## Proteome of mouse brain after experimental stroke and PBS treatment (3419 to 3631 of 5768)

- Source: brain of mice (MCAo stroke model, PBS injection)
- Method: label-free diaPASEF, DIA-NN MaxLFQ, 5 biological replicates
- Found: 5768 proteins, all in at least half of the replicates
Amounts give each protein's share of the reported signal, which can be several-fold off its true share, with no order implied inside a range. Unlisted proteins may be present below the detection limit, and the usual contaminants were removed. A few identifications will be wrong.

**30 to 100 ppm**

| gene | accession | protein |
| --- | --- | --- |
| Aamdc | Q8R0P4 | Mth938 domain-containing protein |
| Abhd14b | Q8VCR7 | Putative protein-lysine deacylase ABHD14B |
| Acbd5 | Q5XG73 | Acyl-CoA-binding domain-containing protein 5 |
| Acbd6 | Q9D061 | Acyl-CoA-binding domain-containing protein 6 |
| Ace | P09470 | Angiotensin-converting enzyme |
| Acsl4 | Q9QUJ7 | Long-chain-fatty-acid--CoA ligase 4 |
| Adam15 | O88839 | Disintegrin and metalloproteinase domain-containing protein 15 |
| Adar | Q99MU3 | Double-stranded RNA-specific adenosine deaminase |
| Adgrb1 | Q3UHD1 | Adhesion G protein-coupled receptor B1 |
| Ago3/Ago2/Ago1 | Q8CJF9 | Protein argonaute-3 |
| Agtpbp1 | Q641K1 | Cytosolic carboxypeptidase 1 |
| Ajap1 | A2ALI5 | Adherens junction-associated protein 1 |
| Akt2 | Q60823 | RAC-beta serine/threonine-protein kinase |
| Amt | Q8CFA2 | Aminomethyltransferase, mitochondrial |
| Anpep | P97449 | Aminopeptidase N |
| Ap3s1 | Q9DCR2 | AP-3 complex subunit sigma-1 |
| Arhgap12 | Q8C0D4 | Rho GTPase-activating protein 12 |
| Arhgap33 | Q80YF9 | Rho GTPase-activating protein 33 |
| Arl6ip4 | Q9JM93 | ADP-ribosylation factor-like protein 6-interacting protein 4 |
| Armc6 | Q8BNU0 | Armadillo repeat-containing protein 6 |
| Arxes1/Arxes2 | C0HK79 | Adipocyte-related X-chromosome expressed sequence 1 |
| As3mt | Q91WU5 | Arsenite methyltransferase |
| Asb6 | Q91ZU1 | Ankyrin repeat and SOCS box protein 6 |
| Bag5 | Q8CI32 | BAG family molecular chaperone regulator 5 |
| Bltp3b | A2RSJ4 | Bridge-like lipid transfer protein family member 3B |
| Bpnt2 | Q80V26 | Golgi-resident adenosine 3',5'-bisphosphate 3'-phosphatase |
| Bub3 | Q9WVA3 | Mitotic checkpoint protein BUB3 |
| C4b | P01029 | Complement C4-B |
| Ca3 | P16015 | Carbonic anhydrase 3 |
| Cacnb4 | Q8R0S4 | Voltage-dependent L-type calcium channel subunit beta-4 |
| Cars2 | Q8BYM8 | Probable cysteine--tRNA ligase, mitochondrial |
| Cbl | P22682 | E3 ubiquitin-protein ligase CBL |
| Ccdc124 | Q9D8X2 | Coiled-coil domain-containing protein 124 |
| Ccdc6 | D3YZP9 | Coiled-coil domain-containing protein 6 |
| Cd151 | O35566 | CD151 antigen |
| Cd81 | P35762 | CD81 antigen |
| Chd4 | Q6PDQ2 | Chromodomain-helicase-DNA-binding protein 4 |
| Clec16a | Q80U30 | Protein CLEC16A |
| Clpx | Q9JHS4 | ATP-dependent clpX-like chaperone, mitochondrial |
| Cntnap4 | Q99P47 | Contactin-associated protein-like 4 |
| Cntnap5a | Q0V8T9 | Contactin-associated protein like 5-1 |
| Col6a2 | Q02788 | Collagen alpha-2(VI) chain |
| Colgalt1 | Q8K297 | Procollagen galactosyltransferase 1 |
| Cops8 | Q8VBV7 | COP9 signalosome complex subunit 8 |
| Cox20 | Q9D7J4 | Cytochrome c oxidase assembly protein COX20, mitochondrial |
| Cpne3 | Q8BT60 | Copine-3 |
| Cpne7 | Q0VE82 | Copine-7 |
| Cpne9 | Q1RLL3 | Copine-9 |
| Cpsf2 | O35218 | Cleavage and polyadenylation specificity factor subunit 2 |
| Cpsf3 | Q9QXK7 | Cleavage and polyadenylation specificity factor subunit 3 |
| Cpt1a | P97742 | Carnitine O-palmitoyltransferase 1, liver isoform |
| Cryzl2 | Q3UNZ8 | Quinone oxidoreductase-like protein 2 |
| Ctsz | Q9WUU7 | Cathepsin Z |
| Cyth2 | P63034 | Cytohesin-2 |
| Ddi2 | A2ADY9 | Protein DDI1 homolog 2 |
| Ddx19b | Q8R3C7 | RNA helicase |
| Ddx42 | Q810A7 | ATP-dependent RNA helicase DDX42 |
| Ddx46 | Q569Z5 | Probable ATP-dependent RNA helicase DDX46 |
| Dgkq | Q6P5E8 | Diacylglycerol kinase theta |
| Diaph2 | O70566 | Protein diaphanous homolog 2 |
| Dmac2l | Q9CRA7 | ATP synthase subunit s, mitochondrial |
| Dmwd | Q08274 | Dystrophia myotonica WD repeat-containing protein |
| Dnajc16 | Q80TN4 | DnaJ homolog subfamily C member 16 |
| Dock4 | P59764 | Dedicator of cytokinesis protein 4 |
| Drg1 | P32233 | Developmentally-regulated GTP-binding protein 1 |
| Dtx3l | Q3UIR3 | E3 ubiquitin-protein ligase DTX3L |
| Dus3l | Q91XI1 | tRNA-dihydrouridine(47) synthase [NAD(P)(+)]-like |
| Edf1 | Q9JMG1 | Endothelial differentiation-related factor 1 |
| Efnb3 | O35393 | Ephrin-B3 |
| Egfr | Q01279 | Epidermal growth factor receptor |
| Egln1 | Q91YE3 | Egl nine homolog 1 |
| Ehd2 | Q8BH64 | EH domain-containing protein 2 |
| Enpep | P16406 | Glutamyl aminopeptidase |
| Ensa | P60840 | Alpha-endosulfine |
| Entpd5 | Q9WUZ9 | Ectonucleoside triphosphate diphosphohydrolase 5 |
| Fam91a1 | Q3UVG3 | Protein FAM91A1 |
| Fbl | P35550 | rRNA 2'-O-methyltransferase fibrillarin |
| Fbxo7 | Q3U7U3 | F-box only protein 7 |
| Fgf1 | P61148 | Fibroblast growth factor 1 |
| Gabrd | P22933 | Gamma-aminobutyric acid receptor subunit delta |
| Gatb | Q99JT1 | Glutamyl-tRNA(Gln) amidotransferase subunit B, mitochondrial |
| Gbf1 | Q6DFZ1 | Golgi-specific brefeldin A-resistance guanine nucleotide exchange factor 1 |
| Gfod1 | Q3UHD2 | Glucose-fructose oxidoreductase domain-containing protein 1 |
| Ggps1 | Q9WTN0 | Geranylgeranyl pyrophosphate synthase |
| Gigyf1 | Q99MR1 | GRB10-interacting GYF protein 1 |
| Gnal | Q8CGK7 | Guanine nucleotide-binding protein G(olf) subunit alpha |
| Gpc4 | P51655 | Glypican-4 |
| Gtf2f1 | Q3THK3 | General transcription factor IIF subunit 1 |
| Hapln3 | Q80WM5 | Hyaluronan and proteoglycan link protein 3 |
| Hcn1 | O88704 | Potassium/sodium hyperpolarization-activated cyclic nucleotide-gated channel 1 |
| Herc4 | Q6PAV2 | Probable E3 ubiquitin-protein ligase HERC4 |
| Hpca | P84075 | Neuron-specific calcium-binding protein hippocalcin |
| Hsd17b8 | P50171 | (3R)-3-hydroxyacyl-CoA dehydrogenase |
| Hspa14 | Q99M31 | Heat shock 70 kDa protein 14 |
| Iqcb1 | Q8BP00 | IQ calmodulin-binding motif-containing protein 1 |
| Ist1 | Q9CX00 | IST1 homolog |
| Itih2 | Q61703 | Inter-alpha-trypsin inhibitor heavy chain H2 |
| Itm2b | O89051 | Integral membrane protein 2B |
| Kcnj6 | P48542 | G protein-activated inward rectifier potassium channel 2 |
| Kifc2 | O08672 | Kinesin-like protein KIFC2 |
| Lama1 | P19137 | Laminin subunit alpha-1 |
| Larp6 | Q8BN59 | La-related protein 6 |
| Lmo7 | E9PYF4 | LIM domain only 7 |
| Lpcat1 | Q3TFD2 | Lysophosphatidylcholine acyltransferase 1 |
| Mapk8 | Q91Y86 | Mitogen-activated protein kinase 8 |
| Mark4 | Q8CIP4 | MAP/microtubule affinity-regulating kinase 4 |
| Mast1 | Q9R1L5 | Microtubule-associated serine/threonine-protein kinase 1 |
| Mcam | Q8R2Y2 | Cell surface glycoprotein MUC18 |
| Mcee | Q9D1I5 | Methylmalonyl-CoA epimerase, mitochondrial |
| Mob4 | Q6PEB6 | MOB-like protein phocein |
| Mospd2 | Q9CWP6 | Motile sperm domain-containing protein 2 |
| Mrpl47 | Q8K2Y7 | Large ribosomal subunit protein uL29m |
| Mrpl48 | Q8JZS9 | Large ribosomal subunit protein mL48 |
| Mrps17 | Q9CQE3 | Small ribosomal subunit protein uS17m |
| Mrps2 | Q924T2 | Small ribosomal subunit protein uS2m |
| Mrps23 | Q8VE22 | Small ribosomal subunit protein mS23 |
| Mrps5 | Q99N87 | Small ribosomal subunit protein uS5m |
| Mrps7 | Q80X85 | Small ribosomal subunit protein uS7m |
| Myl4 | P09541 | Myosin light chain 4 |
| Myof | Q69ZN7 | Myoferlin |
| Nbas | E9Q411 | Neuroblastoma amplified sequence |
| Ndufaf6 | A2AIL4 | NADH dehydrogenase (ubiquinone) complex I, assembly factor 6 |
| Nol3 | Q9D1X0 | Nucleolar protein 3 |
| Nova1 | Q9JKN6 | RNA-binding protein Nova-1 |
| Nrbp2 | Q91V36 | Nuclear receptor-binding protein 2 |
| Nucb1 | Q02819 | Nucleobindin-1 |
| Ophn1 | Q99J31 | Oligophrenin-1 |
| Pabpn1 | Q8CCS6 | Polyadenylate-binding protein 2 |
| Pam16 | Q9CQV1 | Mitochondrial import inner membrane translocase subunit TIM16 |
| Pcdh17 | E9PXF0 | Protocadherin 17 |
| Pcdh19 | Q80TF3 | Protocadherin-19 |
| Pelo | Q80X73 | Protein pelota homolog |
| Pi4kb | Q8BKC8 | Phosphatidylinositol 4-kinase beta |
| Pir | Q9D711 | Pirin |
| Pld2 | P97813 | Phospholipase D2 |
| Plxna3 | P70208 | Plexin-A3 |
| Pnn | O35691 | Pinin |
| Ppp1r2 | Q9DCL8 | Protein phosphatase inhibitor 2 |
| Ppp2r2d | Q925E7 | Serine/threonine-protein phosphatase 2A 55 kDa regulatory subunit B delta isoform |
| Ppp2r5b | Q6PD28 | Serine/threonine-protein phosphatase 2A 56 kDa regulatory subunit beta isoform |
| Prpf31 | Q8CCF0 | U4/U6 small nuclear ribonucleoprotein Prp31 |
| Prune1 | Q8BIW1 | Exopolyphosphatase PRUNE1 |
| Ptprk | P35822 | Receptor-type tyrosine-protein phosphatase kappa |
| Pum2 | Q80U58 | Pumilio homolog 2 |
| Purg | Q8R4E6 | Purine-rich element-binding protein gamma |
| Rab9b | Q8BHH2 | Ras-related protein Rab-9B |
| Rapgef6 | Q5NCJ1 | Rap guanine nucleotide exchange factor (GEF) 6 |
| Rapgefl1 | Q68EF8 | Rap guanine nucleotide exchange factor-like 1 |
| Rbm3 | O89086 | RNA-binding protein 3 |
| Rictor | Q6QI06 | Rapamycin-insensitive companion of mTOR |
| Rin1 | Q921Q7 | Ras and Rab interactor 1 |
| Rmnd5a | Q80YQ8 | E3 ubiquitin-protein ligase RMND5A |
| Rps27l | Q6ZWY3 | Small ribosomal subunit protein eS27-like |
| Rragd/Rragc | Q7TT45 | Ras-related GTP-binding protein D |
| Rras2 | P62071 | Ras-related protein R-Ras2 |
| Rtn4ip1 | Q924D0 | NAD(P)H oxidoreductase RTN4IP1, mitochondrial |
| Rusc1 | Q8BG26 | AP-4 complex accessory subunit RUSC1 |
| Sae1 | Q9R1T2 | SUMO-activating enzyme subunit 1 |
| Sarm1 | Q6PDS3 | NAD(+) hydrolase SARM1 |
| Scaf8 | Q6DID3 | SR-related and CTD-associated factor 8 |
| Scarb2 | O35114 | Lysosome membrane protein 2 |
| Scg2 | Q03517 | Secretogranin-2 |
| Sco1 | Q5SUC9 | Protein SCO1 homolog, mitochondrial |
| Sdcbp | O08992 | Syntenin-1 |
| Sec24c | G3X972 | Sec24 related gene family, member C (S. cerevisiae) |
| Serpina1b | P22599 | Alpha-1-antitrypsin 1-2 |
| Serpine2 | Q07235 | Glia-derived nexin |
| Sfswap | Q3USH5 | Splicing factor, suppressor of white-apricot homolog |
| Skic2 | Q6NZR5 | Superkiller complex protein 2 |
| Slc12a6 | Q924N4 | Solute carrier family 12 member 6 |
| Slc7a8 | Q9QXW9 | Large neutral amino acids transporter small subunit 2 |
| Smad4 | P97471 | Mothers against decapentaplegic homolog 4 |
| Smc1a | Q9CU62 | Structural maintenance of chromosomes protein 1A |
| Snrpa1 | P57784 | U2 small nuclear ribonucleoprotein A' |
| Snx13 | Q6PHS6 | Sorting nexin-13 |
| Snx30 | Q8CE50 | Sorting nexin-30 |
| Sorcs2 | Q9EPR5 | VPS10 domain-containing receptor SorCS2 |
| Spred2 | Q924S7 | Sprouty-related, EVH1 domain-containing protein 2 |
| Spry2 | Q9QXV8 | Protein sprouty homolog 2 |
| Spryd4 | Q91WK1 | SPRY domain-containing protein 4 |
| Srpk2 | O54781 | SRSF protein kinase 2 |
| Srsf9 | Q9D0B0 | Serine/arginine-rich splicing factor 9 |
| Stx7 | O70439 | Syntaxin-7 |
| Susd2 | Q9DBX3 | Sushi domain-containing protein 2 |
| Syt17 | Q920M7 | Synaptotagmin-17 |
| Sytl2 | Q99N50 | Synaptotagmin-like protein 2 |
| Tbc1d22b | Q80VE5 | TBC1 domain family, member 22B |
| Tbc1d5 | Q80XQ2 | TBC1 domain family member 5 |
| Tcea1 | P10711 | Transcription elongation factor A protein 1 |
| Tenm4 | Q3UHK6 | Teneurin-4 |
| Tiam1 | Q60610 | Rho guanine nucleotide exchange factor TIAM1 |
| Tm9sf4 | Q8BH24 | Transmembrane 9 superfamily member 4 |
| Tmed8 | Q3UHI4 | Protein TMED8 |
| Tmod1 | P49813 | Tropomodulin-1 |
| Tmtc3 | Q8BRH0 | Protein O-mannosyl-transferase TMTC3 |
| Tor1aip1 | Q921T2 | Torsin-1A-interacting protein 1 |
| Tpm4 | Q6IRU2 | Tropomyosin alpha-4 chain |
| Tra2a | Q6PFR5 | Transformer-2 protein homolog alpha |
| Trip12 | G5E870 | E3 ubiquitin-protein ligase TRIP12 |
| Tspyl4 | Q8VD63 | Testis-specific Y-encoded-like protein 4 |
| Ttc9 | Q3V038 | Tetratricopeptide repeat protein 9A |
| Tubgcp2 | Q921G8 | Gamma-tubulin complex component 2 |
| Txndc9 | Q9CQ79 | Thioredoxin domain-containing protein 9 |
| Uprt | B1AVZ0 | Uracil phosphoribosyltransferase homolog |
| Usp11 | Q99K46 | Ubiquitin carboxyl-terminal hydrolase 11 |
| Usp8 | Q80U87 | Ubiquitin carboxyl-terminal hydrolase 8 |
| Vps39 | Q8R5L3 | Vam6/Vps39-like protein |
| Vtn | P29788 | Vitronectin |
| Wdr5 | P61965 | WD repeat-containing protein 5 |
| Wipf3 | P0C7L0 | WAS/WASL-interacting protein family member 3 |
| Zc3h7b | F8VPP8 | Zinc finger CCCH type containing 7B |
| Zer1 | Q80ZJ6 | Protein zer-1 homolog |
| Zzef1 | Q5SSH7 | Zinc finger ZZ-type and EF-hand domain-containing protein 1 |